Neurospora crassa NCU02263, Sec14 cytosolic factor [Q7S5A2]

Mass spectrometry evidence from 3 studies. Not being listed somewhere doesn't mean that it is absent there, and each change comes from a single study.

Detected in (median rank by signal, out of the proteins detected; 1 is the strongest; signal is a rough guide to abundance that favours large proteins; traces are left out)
conidia; #130 of 3600 (1 study)
mycelium; #200 of 3600 (1 study)
cultured cells; #300 of 3200 (2 studies, 290 to 310)